## Amino acids, bile acids and fatty acids in first-day stool of extremely and very preterm infants

Stool was collected on the first day after birth from extremely and very low birthweight infants in a neonatal intensive care unit and analysed with a targeted kit that quantifies amino acids, bile acids, fatty acids and related small molecules. These infants belong to the group not classed as receiving repeated antibiotic courses. First-day stool is largely meconium, formed before birth from swallowed amniotic fluid, shed intestinal cells and bile, with little gut bacterial activity yet.

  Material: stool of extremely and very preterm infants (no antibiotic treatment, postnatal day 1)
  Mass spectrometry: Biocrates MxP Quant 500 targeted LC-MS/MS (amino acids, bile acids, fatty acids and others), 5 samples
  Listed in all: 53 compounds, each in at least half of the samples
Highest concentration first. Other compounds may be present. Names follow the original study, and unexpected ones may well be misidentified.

| Name | Found in |
| --- | --- |
| FA 18:1 | 5/5 |
| Leucine | 5/5 |
| Taurocholic acid | 5/5 |
| Valine | 5/5 |
| Phenylalanine | 5/5 |
| Alanine | 5/5 |
| Taurodeoxycholic acid | 5/5 |
| FA 18:2 | 5/5 |
| Taurochenodeoxycholic acid | 5/5 |
| Tyrosine | 5/5 |
| Isoleucine | 5/5 |
| Serine | 5/5 |
| Glutamic acid | 4/5 |
| Proline | 4/5 |
| Threonine | 4/5 |
| Arachidonic acid | 5/5 |
| Glycine | 5/5 |
| Histidine | 5/5 |
| FA 20:3 | 5/5 |
| Tryptophan | 5/5 |
| Methionine | 4/5 |
| DHA | 5/5 |
| Lysine | 4/5 |
| Glycocholic acid | 5/5 |
| Aspartic acid | 5/5 |
| Arginine | 3/5 |
| Asparagine | 4/5 |
| Glycodeoxycholic acid | 5/5 |
| Glutamine | 3/5 |
| Creatinine | 4/5 |
| Citrulline | 4/5 |
| Glycochenodeoxycholic acid | 5/5 |
| Glycolithocholic acid sulfate | 5/5 |
| Methionine sulfoxide | 5/5 |
| Glycoursodeoxycholic acid | 5/5 |
| Cysteine | 5/5 |
| Betaine | 5/5 |
| Taurine | 5/5 |
| trans-4-Hydroxyproline | 4/5 |
| Homocysteine | 3/5 |
| EPA | 3/5 |
| Cholic acid | 5/5 |
| ADMA | 3/5 |
| SDMA | 4/5 |
| 1-Methylhistidine | 5/5 |
| Cystine | 5/5 |
| GABA | 4/5 |
| Prolinebetaine | 3/5 |
| Taurolithocholic acid | 4/5 |
| 3-Methylhistidine | 3/5 |
| Glycolithocholic acid | 4/5 |
| beta-Alanine | 3/5 |
| Anserine | 3/5 |

Free amino acids, especially the branched-chain ones and phenylalanine, and long-chain fatty acids such as FA 18:1 are among the most abundant compounds. Taurine-conjugated bile acids exceed their glycine-conjugated counterparts, in line with the taurine-favouring bile acid conjugation typical of newborns. Unconjugated cholic acid is scarce, consistent with little bacterial deconjugation at this age.